# Large ribosomal subunit protein mL64 (GADD45GIP1) in Homo sapiens [Q8TAE8] (entries 1 to 218 of 655)

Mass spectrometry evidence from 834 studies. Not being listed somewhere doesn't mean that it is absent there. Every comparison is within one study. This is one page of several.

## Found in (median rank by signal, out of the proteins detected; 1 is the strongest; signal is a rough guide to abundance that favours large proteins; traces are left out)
HSC-6 cells [#500 of 3200 (1 study)]
SCC-25 cells [#530 of 3300 (1 study)]
intestine [#510 of 2600 (1 study)]
HEK293T cells (Homo sapiens with Human immunodeficiency virus 1) [#330 of 890 (1 study)]
BE(2)-C cells [#840 of 5400 (2 studies, 570 to 1100)]
CD8+ CAR-T cells [#940 of 6400 (1 study)]
SU-DIPGXIII cells [#700 of 2600 (1 study)]
teratoma [#810 of 3400 (1 study)]
pancreatic cancer cell lines [#880 of 3500 (1 study)]
occipital artery [#970 of 4200 (1 study)]
MD55A3 cells [#1300 of 7700 (1 study)]
VL-17A cells [#1200 of 6100 (1 study)]
blastocyst [#1200 of 5800 (1 study)]
hCMEC/D3 cells [#1200 of 5500 (2 studies, 370 to 2000)]
Flp-In T-REx 293 cells [#1500 of 8300 (1 study)]
LS180 cells [#1800 of 11000 (1 study)]
proximal tubular epithelial cells [#1400 of 6400 (1 study)]
HEK293T cells (Homo sapiens with Human immunodeficiency virus 2) [#490 of 820 (1 study)]
NBL-S cells [#1100 of 3900 (1 study)]
glioblastoma primary cells [#1000 of 3200 (1 study)]
ABC-1 cells [#1000 of 3300 (1 study)]
iPSC-derived endothelial cells [#1500 of 6700 (1 study)]
LM3 cells [#1300 of 5300 (1 study)]
NLF cells [#1100 of 3600 (1 study)]
PEO1 cells [#1500 of 6300 (1 study)]
temporal artery [#1200 of 4200 (1 study)]
lung adenocarcinoma cells [#1600 of 7100 (2 studies, 950 to 2300)]
naive pluripotent stem cells [#1300 of 4300 (1 study)]
jejunal enteroids [#1600 of 6700 (1 study)]
KYSE-270 cells [#1800 of 8300 (1 study)]
HEK293T cells (Homo sapiens with Severe acute respiratory syndrome coronavirus 2) [#1400 of 5200 (1 study)]
glioma stem cells [#1700 of 7000 (3 studies, 810 to 2700)]
NT2 cells [#1600 of 6100 (2 studies, 980 to 2200)]
LUHMES cells [#1400 of 4700 (2 studies, 1300 to 1400)]
induced hepatocytes [#1500 of 5900 (1 study)]
cholangiocytes [#1800 of 7500 (1 study)]
iPSC-derived cardiomyocytes [#1600 of 6100 (6 studies, 1100 to 2600)]
jejunal enterocytes [#1600 of 6200 (1 study)]
SK-N-BE(2)-C cells [#1400 of 4700 (1 study)]
B-ALL cells [#880 of 1800 (1 study)]
U-87 MG cells [#1800 of 7400 (3 studies, 1800 to 2500)]
HMC3 cells [#1900 of 8100 (2 studies, 1700 to 2000)]
prostate cancer cells [#1400 of 4500 (4 studies, 670 to 2500)]
SU.86.86 cells [#1900 of 7900 (1 study)]
RD cells [#1900 of 7700 (2 studies, 1600 to 2100)]
mobilized peripheral blood CD34+ cells [#1900 of 8300 (1 study)]
left ventricle myocardium [#1100 of 2800 (1 study)]
22Rv1 cells [#1600 of 5200 (7 studies, 880 to 2800)]
pancreatic cancer cells [#1700 of 6300 (3 studies, 1300 to 3500)]
jejunal mucosa [#1700 of 6400 (1 study)]
A549 cells (Homo sapiens with Severe acute respiratory syndrome coronavirus 2) [#1700 of 6000 (2 studies)]
bile duct [#1500 of 4600 (1 study)]
glioblastoma stem cells [#1100 of 2500 (1 study)]
MV4-11 cells [#1800 of 6300 (6 studies, 600 to 3400)]
MOLT-4 cells [#1700 of 5600 (2 studies, 1500 to 1900)]
OVCAR-3 cells [#2000 of 7300 (3 studies, 1300 to 2500)]
MOLM-13 cells [#1800 of 5800 (3 studies, 1100 to 3300)]
MO3.13 cells [#940 of 1600 (1 study)]
WM239A cells [#2000 of 7200 (1 study)]
OV231 cells [#2000 of 7200 (1 study)]
RH36 cells [#1500 of 4300 (1 study)]
mammary xenograft tumor (Homo sapiens with Mus musculus) [#2100 of 8100 (1 study)]
aortic smooth muscle cells [#1700 of 5300 (1 study)]
iPSC-derived neurons [#2000 of 6900 (5 studies, 1500 to 2900)]
Ishikawa cells [#1900 of 6800 (1 study)]
patient-derived tumoroids [#1900 of 6600 (1 study)]
A549 cells (Homo sapiens with Simian adenovirus Y25 with Severe acute respiratory syndrome coronavirus 2) [#1900 of 6400 (1 study)]
luminal progenitor cells [#1800 of 5800 (1 study)]
NCI-H1975 cells [#2100 of 7900 (1 study)]
N/TERT-1 keratinocytes [#2000 of 6900 (1 study)]
BeWo b30 cells [#1500 of 4000 (1 study)]
T47D cells [#1600 of 4800 (5 studies, 1400 to 3200)]
NB1 cells [#2200 of 8300 (2 studies, 2100 to 2300)]
leukemic stem/progenitor cells [#2100 of 7800 (1 study)]
C-28/I2 cells [#1500 of 3800 (1 study)]
EA.hy926 cells [#2200 of 7900 (2 studies, 2000 to 2300)]
triple-negative breast cancer cells [#1200 of 2300 (1 study)]
HL-60 cells [#1800 of 5500 (4 studies, 830 to 2300)]
TT cells [#2200 of 8100 (1 study)]
embryonic stem cells [#2100 of 7100 (6 studies, 1400 to 5300)]
MCF10A cells [#1900 of 6000 (8 studies, middle half 1400 to 2100)]
germinal vesicle oocytes [#1900 of 6000 (1 study)]
1BR3-hTERT cells [#2100 of 7400 (1 study)]
neural stem cells [#2300 of 8400 (2 studies, 1700 to 2900)]
embryoid bodies [#2100 of 7200 (1 study)]
SK-BR-3 cells [#1900 of 5600 (3 studies, 760 to 2700)]
H4 cells [#1800 of 5100 (1 study)]
SK-OV-3 cells [#1200 of 2300 (4 studies, 240 to 2400)]
lymphoma cell lines [#2400 of 9100 (1 study)]
LNCaP cells [#2000 of 6300 (5 studies, 550 to 3100)]
CD4+ T cells [#2200 of 7700 (2 studies, 1300 to 3200)]
MEL202 R625G-DEG cells [#2300 of 7900 (1 study)]
Calu-3 cells [#2200 of 7400 (2 studies, 2100 to 2300)]
MM.1S cells [#1900 of 5600 (8 studies, middle half 1600 to 2700)]
colon goblet cells [#2100 of 6800 (1 study)]
choroid plexus organoids [#2000 of 6300 (1 study)]
HT-29 cells [#2200 of 7100 (6 studies, 850 to 2900)]
induced pluripotent stem cells [#2300 of 7700 (13 studies, middle half 1700 to 3000)]
BT-20 cells [#2000 of 6000 (2 studies)]
RC-K8 cells [#2300 of 7800 (1 study)]
SW1710 cells [#1300 of 2500 (1 study)]
MFM223 and MDA-MB-231 cells [#2200 of 6900 (1 study)]
THP-1 macrophages (Homo sapiens with Vaccinia virus) [#2200 of 7200 (1 study)]
NCI-H929 cells [#2400 of 8500 (1 study)]
iPSC-derived dopaminergic neurons [#2400 of 8800 (1 study)]
HT-1080 cells [#2400 of 8200 (3 studies, 2300 to 3300)]
AsPC-1 cells [#2100 of 6700 (1 study)]
iPSC-derived astrocytes [#2200 of 6800 (4 studies, 300 to 3400)]
HepG2 cells [#2100 of 6400 (18 studies, middle half 1700 to 2500)]
MDA-MB-468 cells [#2100 of 6200 (4 studies, 1300 to 3000)]
HEK293T cells [#2000 of 5600 (37 studies, middle half 1600 to 2700)]
kidney tubulointerstitium [#2200 of 6800 (1 study)]
RD cells (Homo sapiens with Enterovirus A71) [#1400 of 2600 (1 study)]
pericytes (Homo sapiens with Severe acute respiratory syndrome coronavirus 2) [#2200 of 6500 (1 study)]
amniotic fluid cells [#1400 of 2700 (1 study)]
AMO-1 cells [#1700 of 3900 (2 studies, 1600 to 1800)]
colorectal adenoma [#2000 of 5200 (2 studies, 1900 to 2000)]
SK-N-SH cells (Homo sapiens with Severe acute respiratory syndrome coronavirus 2) [#1800 of 4600 (1 study)]
gastric cancer cell lines [#2400 of 7500 (1 study)]
A431 cells [#2100 of 6200 (4 studies, 1000 to 4200)]
A2780 cells [#2100 of 6100 (4 studies, 840 to 3400)]
valve interstitial cells [#2400 of 7600 (1 study)]
HPAF-II cells [#1200 of 1900 (1 study)]
T24 cells [#2400 of 7700 (2 studies, 2100 to 2700)]
SK-MEL-147 cells [#2400 of 8000 (1 study)]
Hs 578T cells [#2100 of 5600 (2 studies, 1200 to 2900)]
skeletal muscle myotubes [#1600 of 3300 (1 study)]
pericytes (Homo sapiens with Human immunodeficiency virus 1 with Severe acute respiratory syndrome coronavirus 2) [#2200 of 6500 (1 study)]
breast cell lines [#1300 of 2300 (1 study)]
BLM cells [#2400 of 7700 (1 study)]
BJ-5ta cells [#2200 of 6400 (1 study)]
colon cancer cells [#2200 of 6100 (1 study)]
A549-ACE2 cells [#2100 of 5700 (2 studies, 1700 to 2500)]
craniopharyngioma [#2000 of 5300 (1 study)]
iPSC-derived macrophages [#2300 of 6400 (2 studies, 2100 to 2400)]
GSC456 glioblastoma stem cells [#2400 of 7000 (1 study)]
H441 cells [#2500 of 7600 (3 studies, 950 to 2700)]
MEG-01 cells [#2400 of 7300 (2 studies, 1900 to 2900)]
NUGC-4 cells [#1400 of 2300 (1 study)]
Huh7 cells [#2400 of 7300 (10 studies, middle half 1500 to 2800)]
H1299 cells [#2400 of 7300 (3 studies, 2100 to 3500)]
oral squamous cell carcinoma [#1900 of 4600 (1 study)]
SK-MEL-28 cells [#2400 of 7000 (2 studies, 1800 to 2900)]
TEX cells [#2300 of 6800 (1 study)]
dermal lymphatic endothelial cells [#1900 of 4600 (1 study)]
iPSC-derived cardiomyocyte differentiation culture [#1900 of 4400 (1 study)]
LS174T cells [#2000 of 4700 (2 studies, 1700 to 2300)]
HEK293 cells [#2300 of 6700 (38 studies, middle half 1900 to 2600)]
microglia [#2400 of 7200 (1 study)]
cancer cell lines [#2400 of 6900 (2 studies, 2300 to 2500)]
RPMI-8226 cells [#2300 of 6200 (2 studies, 1600 to 2900)]
MCF7-TR cells [#1600 of 3100 (1 study)]
urothelial tumoroids [#1800 of 3800 (1 study)]
SW1990 cells [#2400 of 7000 (1 study)]
cardiac organoids [#2100 of 5200 (2 studies, 1800 to 2400)]
A375R cells [#2200 of 5600 (1 study)]
adipocytes [#1600 of 3000 (1 study)]
cultured breast cell line [#2400 of 6900 (1 study)]
AML cells [#2200 of 5800 (4 studies, 1800 to 2500)]
T-REx-293 cells [#2500 of 7100 (2 studies, 1800 to 3100)]
hematopoietic stem cells [#1700 of 3500 (1 study)]
EBC-1 cells [#2100 of 5000 (2 studies, 1300 to 2800)]
colon organoids [#2500 of 7500 (1 study)]
HEK293A cells [#2000 of 4400 (1 study)]
pluripotent stem cells [#2200 of 5600 (1 study)]
HEK293 Flp-In cells [#2700 of 8400 (1 study)]
SH-SY5Y cells [#2600 of 7500 (13 studies, middle half 2000 to 2900)]
Ewing sarcoma xenograft tumors (Homo sapiens with Mus musculus) [#2200 of 5600 (1 study)]
astrocytes (Homo sapiens with Human immunodeficiency virus 1 with Severe acute respiratory syndrome coronavirus 2) [#2200 of 5600 (1 study)]
A549 cells [#2400 of 6700 (20 studies, middle half 1800 to 2900)]
astrocytes [#2100 of 4800 (2 studies, 1500 to 2600)]
NCI-H292 cells [#2300 of 6000 (1 study)]
prostate tumor orthograft (Homo sapiens with Mus musculus) [#1600 of 3000 (1 study)]
HFFF-TERT fibroblasts (Homo sapiens with human cytomegalovirus) [#2300 of 5800 (1 study)]
DAOY cells [#2300 of 5900 (2 studies, 2000 to 2700)]
JJN-3 cells [#2800 of 8400 (1 study)]
Calu-3 cells (Homo sapiens with Severe acute respiratory syndrome coronavirus 2) [#2600 of 7400 (3 studies, 2100 to 4000)]
urothelial tumor cells [#1900 of 3700 (1 study)]
BxPC-3 cells [#1800 of 3400 (2 studies)]
kidney tubules [#2200 of 5000 (1 study)]
SupT1 cells [#1500 of 2300 (1 study)]
cardiac microtissues [#1600 of 2800 (1 study)]
RKO cells [#2600 of 7000 (5 studies, 2300 to 3500)]
MCF7 cells [#2300 of 5600 (20 studies, middle half 2000 to 2700)]
colorectal cancer organoids [#2500 of 6300 (2 studies, 2300 to 2700)]
RPE1 cells [#2200 of 5100 (2 studies, 2100 to 2400)]
diffuse intrinsic pontine glioma cells [#1600 of 2600 (1 study)]
MDA-MB-231 cells [#2200 of 5100 (23 studies, middle half 2000 to 2800)]
HUVEC [#2700 of 7500 (4 studies, 1500 to 4000)]
SNU-387 cells [#2500 of 6300 (2 studies, 2200 to 2800)]
foreskin fibroblasts [#2700 of 7200 (1 study)]
BEAS-2B cells [#1600 of 2600 (1 study)]
SK-MEL-2 cells [#2600 of 6600 (1 study)]
pancreas [#2500 of 6200 (1 study)]
BT-549 cells [#2200 of 4800 (3 studies, 2100 to 4500)]
breast tumor [#2200 of 4700 (4 studies, 1100 to 2700)]
KM12 cells [#2400 of 5500 (2 studies, 2100 to 2600)]
hepatic progenitor cells [#1900 of 3400 (1 study)]
Huh7 cells (Homo sapiens with Severe acute respiratory syndrome coronavirus 2) [#2500 of 5900 (2 studies, 2000 to 2900)]
A375 cells [#2500 of 6000 (11 studies, middle half 2200 to 3200)]
Jurkat cells [#2600 of 6500 (11 studies, middle half 2300 to 3600)]
patient-derived glioblastoma cells [#2100 of 4100 (1 study)]
astrocytes (Homo sapiens with Severe acute respiratory syndrome coronavirus 2) [#2400 of 5600 (1 study)]
HSMM-C3 cells [#2100 of 4100 (1 study)]
melanoma tumor [#1700 of 2700 (1 study)]
U251 cells [#2400 of 5400 (3 studies, 2200 to 3200)]
SF188 cells [#1700 of 2800 (1 study)]
bone marrow stromal stem cells [#2000 of 3700 (1 study)]
HD-MB03 cells [#2100 of 4300 (2 studies, 1900 to 2400)]
endothelial colony forming cells [#3000 of 8300 (1 study)]
Caco-2 cells (Homo sapiens with Severe acute respiratory syndrome coronavirus 2) [#2300 of 5100 (4 studies, 2000 to 2900)]
MIA PaCa-2 cells [#2500 of 6100 (8 studies, middle half 2100 to 2900)]
differentiated neural progenitor cells [#2500 of 5900 (1 study)]
SK-N-BE(2) cells [#2400 of 5600 (1 study)]
bone marrow mesenchymal stem cells [#2400 of 5500 (2 studies, 1200 to 3600)]
PLB-985 cells [#2500 of 5900 (1 study)]
transplanted colon organoids [#2300 of 4700 (1 study)]
SeAx cells [#1900 of 3500 (1 study)]